Bacillus subtilis hag (Flagellin)

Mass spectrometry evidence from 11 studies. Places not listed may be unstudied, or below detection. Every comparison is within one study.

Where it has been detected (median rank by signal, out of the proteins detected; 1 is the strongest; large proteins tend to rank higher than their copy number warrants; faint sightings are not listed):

pellicle biofilm | no. 4 of 2500 (1 study)
cultured cells | no. 39 of 1700 (7 studies, 2 to 220)
spores and germinating cells | no. 460 of 1500 (1 study)

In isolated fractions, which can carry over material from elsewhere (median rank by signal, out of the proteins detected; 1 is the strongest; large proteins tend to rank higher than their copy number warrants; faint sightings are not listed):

cultured cells, cytosol | no. 5 of 930 (2 studies, 4 to 6)
cultured cells, culture medium | no. 9 of 120 (1 study)
cultured cells, soluble fraction | no. 120 of 1700 (1 study)

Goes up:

Bacillus subtilis PY79 cells with clean deletion of rsbRA-rsbS and all other stressosome components | 3% ethanol (60 min) vs untreated, in stressosome deletion strain | 2x (n=3)
Bacillus subtilis PY79 cells with stop codons in rsbRA and rsbS and deletion of other stressosome components | 3% ethanol (60 min) vs untreated, in rsbRA/rsbS stop-codon strain | 2.9x (n=3)
Bacillus subtilis 168 cells grown in LB | transition phase vs late exponential phase, wild type | 3.3x (n=4)
Bacillus subtilis 168 cells grown in LB | transition phase vs late exponential phase, ymcA deletion | 2.5x (n=4)

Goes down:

Bacillus subtilis PY79 cells with stop codons in rsbRA and rsbS and deletion of other stressosome components vs Bacillus subtilis PY79 wild-type cells | rsbRA and rsbS stop codons with other stressosome component deletions vs wild type, untreated | 1.6x (n=3)
Bacillus subtilis cultures grown in LB medium at 37 °C | ymcA deletion vs wild type, before heat shock | 2.2x (n=3)
Bacillus subtilis cultures grown in LB medium at 37 °C | ymcA deletion vs wild type, 60 min after shift to 54 °C | 2.1x (n=3)
Bacillus subtilis 168 cells grown in LB | ymcA deletion vs wild type, late exponential phase | 3.1x (n=4)
Bacillus subtilis 168 cells grown in LB | ymcA deletion vs (p)ppGpp0 parent, late exponential phase | 2.5x (n=4)
pellicle biofilm of Bacillus subtilis NCIB 3610 | 20 h vs 8 h of biofilm growth | 31x (n=3)
pellicle biofilm of Bacillus subtilis NCIB 3610 | 32 h vs 8 h of biofilm growth | 16x (n=3)